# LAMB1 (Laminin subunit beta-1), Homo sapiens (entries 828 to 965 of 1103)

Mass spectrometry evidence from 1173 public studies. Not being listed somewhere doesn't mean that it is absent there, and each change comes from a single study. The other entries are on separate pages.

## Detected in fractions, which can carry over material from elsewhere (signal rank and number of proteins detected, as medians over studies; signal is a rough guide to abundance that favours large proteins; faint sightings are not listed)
- IMR-90 cells, insoluble fraction — no. 2200 of 7300 (1 study)

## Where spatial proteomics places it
- endoplasmic reticulum (UniProt gives secreted and extracellular space) — MRC-5 cells, fibroblasts, HFFF2 cells, U2OS cells, liver, HEK293 cells, CFBE41o- cells

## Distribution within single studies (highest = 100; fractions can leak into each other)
- central nervous system cancer cell lines 100, autonomic ganglia cancer cell lines 98, endometrium cancer cell lines 87, thyroid cancer cells 68, down to haematopoietic and lymphoid cancer cell lines 8
- BT-549 cells 100, HCC1569 cells 63, SK-BR-3 cells 34, LCC2 cells 26, down to MCF7 cells 13
- MDA-MB-157 cells 100, CAL-51 cells 58, HCC1143 cells 48, T47D cells 37, down to MCF7 cells 19
- BT-549 cells 100, HCC2157 cells 52, SUM185PE cells 48, MDA-MB-231 cells 41, down to HCC1599 cells 21
- hepatic stellate cells 100, liver sinusoidal endothelial cells 52, hepatocytes 1
- foreskin fibroblasts 100, embryoid bodies 87, induced pluripotent stem cells 29
- HT-29 cells 100, induced pluripotent stem cells 46, RKO cells 42
- embryoid bodies 100, foreskin fibroblasts 72, embryonic stem cells 43
- embryoid bodies 100, foreskin fibroblasts 77, embryonic stem cells 49
- Caki-1 cells 100, ECRF24 cells 80, Caki-2 cells 73, ACHN cells 61, down to A-498 cells 28
- RPMI-7951 cells 100, SK-MEL-3 cells 59, A375 cells 33, G-361 cells 19, down to SK-MEL-1 cells 2
- KYSE-270 cells 100, SU.86.86 cells 71, COR-L24 cells 16, TT cells 3
- foreskin fibroblasts 100, 2102Ep cells 48, embryonic stem cells 15
- iPSC-derived endothelial cells 100, HUVEC 53, induced pluripotent stem cells 24
- SK-N-AS cells 100, CAL-33 cells 52, HEK293T cells 26, Jurkat cells 7
- white adipose tissue 100, adipocytes 33, stromal vascular fraction 6
- RPE1 cells 100, U2OS cells 39, HCT116 cells 22, HEK293T cells 17
- HuH-6 cells 100, Huh7 cells 60, HLE cells 54, SNU-182 cells 52, down to SNU-387 cells 19
- LPS141 cells 100, NCI-H2030 cells 63, A431 cells 43, BLM cells 32, down to K562 cells 4
- cancer-associated fibroblasts culture medium 100, lung cancer cell lines culture medium 72, colorectal cancer cell lines culture medium 29, pancreatic cancer cell lines culture medium 24
- SW1990 cells 100, Panc 10.05 cells 99, HPAC cells 86, PANC-1 cells 58, down to MIA PaCa-2 cells 1
- HepG2 cells 100, GAMG cells 79, A549 cells 58, MCF7 cells 15, down to LNCaP cells 2
- Huh-6 cells 100, Huh7 cells 60, HLE cells 54, SNU-182 cells 52, down to SNU-387 cells 19
- NCI-H1437 cells culture medium 100, NCI-H23 cells culture medium 32, NCI-H1975 cells culture medium 3
- GIN8 cells 100, astrocytes 52, GIN31 cells 35, GIN28 cells 27
- GIN8 cells membranes 100, astrocytes membranes 56, GIN31 cells membranes 54, GIN28 cells membranes 34
- pancreatic stellate cells 100, PANC-1 and stellate cell co-culture 21, PANC-1 cells 6
- KURAMOCHI cells 100, JHOC-5 cells 69, SK-OV-3 cells 49, IGROV1 cells 48, down to OVSAHO cells 31
- fractions of neural stem cells: nucleus 100, whole 40, cytosol 33
- fractions of DiFi cells: heavy extracellular vesicles 100, non-vesicular fraction 79, extracellular vesicles 2
- BT-549 cells 100, MCF10A cells 29, MDA-MB-231 cells 16
- fractions of HEK293T cells: REEP5-positive ER membrane vesicles 100, microsomes 14, whole 6
- fractions of HEK293T cells: SEC61b-positive ER membrane vesicles 100, microsomes 20, whole 10
- fractions of MDA-MB-231 cells: large extracellular vesicles 100, small extracellular vesicles 78, motile vesicles 48, blebbisomes 15

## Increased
- primary human alveolar type 2 epithelial cells cultured in decellularized human lung slices (newly synthesized proteins) | TGF-β1 (2 ng/ml, days 7-13) vs untreated, both at day 13 | 2.1x (n=4)
- human ASC/TERT1 adipose-derived mesenchymal stem cells carrying an empty vector | osteogenic induction for 14 days vs growth medium (day 0), mock control cells | 3.4x (n=3)
- human bone marrow-derived mesenchymal stromal cells expanded in culture | adipogenic differentiation (14 days) vs undifferentiated | 9.6x (n=5)
- extracellular vesicles from conditioned medium of human bone marrow mesenchymal stromal cells vs extracellular vesicles prepared from unconditioned platelet lysate-supplemented culture medium | active MSC-EV preparations vs platelet lysate EV control | 6.3x (n=3)
- human BT-549 breast cancer cells vs human MCF-10A breast epithelial cells | BT-549 triple-negative breast cancer cells vs non-tumorigenic MCF-10A cells | 3.4x (n=9)
- human Caki-1 clear cell renal carcinoma cells | ERRα shRNA knockdown vs control shRNA | 2x (n=3)
- brain microvessels isolated from post-mortem human cortex | development group (neonates and infants) vs children and adults | 1.9x (n=10)
- extracellular vesicles isolated from the interstitium of human colon tissue | colon tumour vs non-tumour mucosa | 1.8x (n=10)
- colorectal cancer patient-derived organoid cells expanded in culture | interferon gamma (600 ng/ml, 48 h) vs DMSO vehicle control | 1.8x (n=3)
- cultured human cells (FamB set) | Torin plus CK2 inhibitor vs Torin alone | 1.3x (n=4)
- extracellular matrix purified from cultured human dermal fibroblasts with inducible shRNA, treated with sorbitol | doxycycline-induced anti-PRSS35 shRNA vs anti-PRSS35 shRNA without doxycycline (DMSO) | 2.1x (n=3)
- embryoid bodies differentiated from human hi12 iPSCs vs human hi12 induced pluripotent stem cells | embryoid bodies vs iPSCs | 2.9x (n=3)
- embryoid bodies differentiated from human H9 embryonic stem cells vs human H9 embryonic stem cells | embryoid body differentiation vs undifferentiated stem cells | 2.3x (n=3)
- embryoid bodies differentiated from human HS980 embryonic stem cells vs human HS980 embryonic stem cells | embryoid body differentiation vs undifferentiated stem cells | 2x (n=3)
- patient-derived GNS166 glioma stem cells cultured as adherent neural stem cell cultures | 5 µM FRB44 vs untreated | 1.6x (n=4)
- human HAP1 cells | NAA35 knockout vs wild type | 3.6x (n=4)
- human HCC827 lung adenocarcinoma cells | gefitinib-resistant HCC827/GR vs parental HCC827 | 1.7x (n=3)
- human HEK293T cells | chronic heat stress 39 °C for 4 days vs 37 °C, wild type | 1.5x (n=3)
- human HEK293T cells | cPDS vs untreated | 1.8x (n=5)
- lysosomes purified from human HEK293T cells | LYSET knockout vs wild type | 1.6x (n=3)
- human HT-1080 fibrosarcoma cells | miR-940 overexpression vs control pre-miR transfection | 2.4x (n=4)
- NP-40-insoluble fraction of human IMR90 lung fibroblasts | replicative senescent vs proliferative | 2.1x (n=4)
- NP-40-insoluble fraction of human IMR90 lung fibroblasts | replicative senescent vs proliferative, both ATP-supplemented | 2.1x (n=4)
- induced hepatocytes differentiated from human iPSCs in culture vs human induced pluripotent stem cells | induced hepatocytes vs iPSCs, both control | 4.1x (n=5)
- H9 human embryonic stem cells differentiating into induced neurons by NGN2 induction | day 1 vs day 0 of neuronal differentiation | 4.9x (n=2)
- H9 human embryonic stem cells differentiating into induced neurons by NGN2 induction | day 2 vs day 0 of neuronal differentiation | 2.8x (n=2)
- H9 human embryonic stem cells differentiating into induced neurons by NGN2 induction | day 4 vs day 0 of neuronal differentiation | 2.2x (n=2)
- H9 human embryonic stem cells differentiating into induced neurons by NGN2 induction | day 6 vs day 0 of neuronal differentiation | 2x (n=2); this study has 8 more such comparisons
- human induced pluripotent stem cells 201B7 vs human dermal fibroblasts HDF1388 in culture | iPSC 201B7 vs parental dermal fibroblasts | 1.8x (n=3)
- human iPSC-derived endothelial cells vs human induced pluripotent stem cells | iPSC-derived endothelial cells (day 21) vs undifferentiated iPSCs | 4.4x (n=3)
- human induced pluripotent stem cells differentiated into keratinocytes in culture | day 17 of differentiation vs day 0 | 4.2x (n=5)
- human KOLF2.1J iPSCs differentiated into neurons in culture | day 3 of neuronal differentiation vs undifferentiated iPSCs | 1.8x (n=5)
- human NGN3-inducible iPSC-derived neurons (NGN3m line) differentiated in culture | day 1 vs day 0 of doxycycline-induced NGN3 differentiation | 2.8x (n=3)
- human NGN3-inducible iPSC-derived neurons (NGN3m line) differentiated in culture | day 3 vs day 0 of doxycycline-induced NGN3 differentiation | 2.7x (n=3)
- human NGN3-inducible iPSC-derived neurons (NGN3m line) differentiated in culture | day 5 vs day 0 of doxycycline-induced NGN3 differentiation | 3x (n=3)
- human Ff-I01 iPSCs differentiated into hepatocyte-like cells in 2D culture | day 4 of differentiation vs day 0 iPSCs | 3.3x (n=2)
- human Ff-I01 iPSCs differentiated into hepatocyte-like cells in 2D culture | day 7 of differentiation vs day 0 iPSCs | 6x (n=3)
- human Ff-I01 iPSCs differentiated into hepatocyte-like cells in 2D culture | day 9 of differentiation vs day 0 iPSCs | 10x (n=3)
- human Ff-I01 iPSCs differentiated into hepatocyte-like cells in 2D culture | day 11 of differentiation vs day 0 iPSCs | 21x (n=3); this study has 3 more such comparisons
- human K029A melanoma cells | chronic BRAF-inhibitor resistant vs parental, both DMSO-treated | 3.8x (n=3)
- culture medium of human kidney PDGFRβ+ mesenchymal cells | TGF-β1 (72 h) vs untreated | 1.6x (n=3)
- liver tissue from patients with hepatocellular carcinoma | hepatocellular carcinoma tumor vs adjacent non-tumor tissue | 13x (n=124)
- liver tissue of hepatocellular carcinoma patients | hepatocellular carcinoma tumor vs matched adjacent non-tumor tissue | 9.2x (n=8)
- formalin-fixed paraffin-embedded liver tissue from patients with hepatocellular carcinoma | lymphocyte-rich hepatocellular carcinoma vs adjacent normal tissue | 4.9x (n=13)
- RIPA-soluble protein fraction of human liver tissue | severe alcohol-related hepatitis vs healthy liver | 36x (n=11)
- RIPA-soluble protein fraction of human liver tissue | alcohol-related cirrhosis vs healthy liver | 10x (n=11)
- RIPA-soluble protein fraction of human liver tissue | severe alcohol-related hepatitis vs alcohol-related cirrhosis | 2.8x (n=12)
- RIPA-insoluble protein fraction of human liver tissue | severe alcohol-related hepatitis vs healthy liver | 17x (n=11)
- human LNCaP prostate cancer cells grown as 3D organoids in matrix | bicalutamide-resistant vs parental | 1.7x (n=4)
- primary non-small cell lung tumours from patients | squamous cell carcinoma vs adenocarcinoma | 2.2x (n=24)
- human LX-2 hepatic stellate cell line lysates | TGF-β1 vs untreated | 2.1x (n=6)
- human MCF10A cells | TGF-β1 (10 days) vs untreated | 1.8x (n=2)
- human MCF-7 breast cancer cells | Melbourne Medium vs conventional DMEM, both in 2D culture | 5.5x (n=4)
- human oocytes | in vivo matured MII vs germinal vesicle stage | 2.6x (n=12)
- human PANC-1 pancreatic cancer cells | RMC-7977 (168 h) vs DMSO | 3.3x (n=3)
- pancreatic cells differentiated in vitro from human embryonic stem cell line HUES8 | day 59 duct-like organoids vs day 13 pancreatic progenitors | 1.5x (n=3)
- human ReNcell neural stem cells differentiated into neurons | day 3 vs day 0 of neuronal induction, 3D culture | 2.2x (n=2)
- human ReNcell neural stem cells differentiated into neurons | day 8 vs day 0 of neuronal induction, 3D culture | 2.6x (n=2)
- human ReNcell neural stem cells differentiated into neurons | day 18 vs day 0 of neuronal induction, 3D culture | 3x (n=2)
- human RWPE-1 benign prostate epithelial cells | KSFM vs MEM culture medium in RWPE-1 cells | 1.7x (n=3)
- human SH-SY5Y neuroblastoma cells | retinoic acid in 10% FBS for 6 days vs undifferentiated | 1.8x (n=3)
- human SH-SY5Y neuroblastoma cells | retinoic acid then retinoic acid plus TPA in 10% FBS for 6 days vs undifferentiated | 1.6x (n=3)
- full-thickness skin biopsies from leg wounds of healthy older adults | 2 days after wounding vs 1 day after wounding | 1.6x (n=14)
- full-thickness skin biopsies from leg wounds of healthy older adults | 7 days after wounding vs 1 day after wounding | 1.6x (n=14)
- laser-microdissected grey matter of temporal cortex from human post-mortem brain | semantic dementia vs non-demented controls | 1.6x (n=22)
- human naive pluripotent stem cells differentiated in 2D culture toward trophectoderm | 2% DMSO vs N2B27 medium without DMSO | 1.6x
- human U2OS osteosarcoma cells | Nutlin-3a (24 h) vs DMSO, in parental cells | 2.2x (n=10)
- human U2OS osteosarcoma cells | Nutlin-3a (24 h) vs DMSO, in RFX7 knock-out cells | 1.8x (n=10)
- urine of adult people | CKD stage 5 vs CKD stage 1 | 3.7x (n=9)

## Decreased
- human 22Rv1 prostate cancer cells vs human RWPE-1 benign prostate epithelial cells | 22Rv1 prostate cancer cells vs benign RWPE-1 cells, both in MEM | 2.1x (n=3)
- human A375 melanoma cells | 6-thioguanine vs untreated, in parental cells | 2.9x (n=3, technical repeats)
- human A375 melanoma cells | riboflavin-deficient vs 1 µM riboflavin medium, 144 h | 1.8x (n=5)
- human A375 melanoma cells | CR-1-31-B (10 nM, 36 h) vs DMSO | 2.3x (n=4)
- BRAF-inhibitor-resistant human A375R melanoma cells selected with PLX4032 | CR-1-31-B (10 nM, 36 h) vs DMSO | 3.8x (n=4)
- human A549 lung carcinoma cells (lysate) | actinomycin D + nutlin-3a vs untreated | 2.9x (n=3)
- adrenal gland tissue from children | adrenocortical tumour vs normal adrenal tissue | 1.5x (n=32)
- albumin-depleted amniotic fluid from pregnant women | about 26 weeks vs about 20 weeks of gestation | 2.2x (n=7)
- albumin-depleted amniotic fluid from pregnant women | about 31-33 weeks vs about 20 weeks of gestation | 3.6x (n=7)
- extracellular vesicles isolated from human amniotic fluid | term vs second trimester gestation | 14x (n=6)
- human ARPE-19 retinal pigment epithelial cells | Y-39983 ROCK inhibitor (1 µM, 48 h) vs vehicle control | 2x (n=3)
- concentrated conditioned medium of human bone marrow-derived multipotent stromal cells cultured in serum-free medium | CHIR99021 vs untreated | 1.6x (n=4)
- concentrated conditioned medium of human bone marrow-derived multipotent stromal cells cultured in serum-free medium | CHIR99021 plus IFN-gamma vs untreated | 1.8x (n=4)
- concentrated conditioned medium of human bone marrow-derived multipotent stromal cells cultured in serum-free medium | CHIR99021 plus IFN-gamma vs IFN-gamma alone | 1.6x (n=4)
- brain organoids derived from human induced pluripotent stem cells | prototypic OROV BeAn infection vs mock | 5.6x (n=3)
- brain organoids derived from human induced pluripotent stem cells | novel reassortant OROV infection vs mock | 4.8x (n=3)
- surgically resected breast tissue from patients with triple-negative breast cancer | triple-negative breast tumor vs matched adjacent non-tumor tissue | 2.4x (n=9)
- laser-capture microdissected lobular epithelium and peri-lobular stroma from breast tissue of premenopausal women | ulipristal acetate (12 weeks) vs before treatment | 2.4x (n=4)
- human BT474 breast cancer cells | 20 µM E2 vs untreated | 3.5x (n=4)
- human Calu-3 cells | SARS-CoV-2 infection (24 h) vs mock | 1.6x (n=3)
- cerebrospinal fluid from human patients | subarachnoid hemorrhage vs control | 1.4x (n=4)
- formalin-fixed paraffin-embedded tissue from colorectal cancer patients | primary colorectal cancer tumour vs normal colon tissue | 1.5x (n=16)
- conditioned basal media from primary human coronary artery smooth muscle cells | wild-type anastellin (30 µM, 24 h) vs untreated | 4.2x (n=3)
- 10-week cortical organoids differentiated from human induced pluripotent stem cells vs human induced pluripotent stem cells (UCLiOO017-A-1 line) | cortical organoids (IDMA medium) vs undifferentiated iPSCs | quantified only in iPSC (n=3)
- 10-week cortical organoids differentiated from human induced pluripotent stem cells vs human induced pluripotent stem cells (UCLiOO017-A-1 line) | cortical organoids (BrainPhys medium) vs undifferentiated iPSCs | 280x (n=3)
- cultured human cells | covalent PIN1 inhibitor CL41 vs DMSO | 1.5x (n=2)
- cultured human cells | covalent PIN1 inhibitor CL71 vs DMSO | 1.4x (n=2)
- human cultured cells | cysteine vs untreated | 1.7x (n=3)
- human neural stem cells differentiated in culture for 14 days vs human neural stem cells in culture | 14 days of differentiation (PBS) vs undifferentiated | 1.8x (n=3)
- human neocortex-derived neuroepithelial stem cell cultures | 30 days of differentiation vs undifferentiated stem cells | 4.1x (n=3)
- human neocortex-derived neuroepithelial stem cell cultures | 60 days of differentiation vs undifferentiated stem cells | 4.6x (n=3)
- human neocortex-derived neuroepithelial stem cell cultures | 90 days of differentiation vs undifferentiated stem cells | 6.2x (n=3)
- human neocortex-derived neuroepithelial stem cell cultures | 120 days of differentiation vs undifferentiated stem cells | 3.1x (n=2)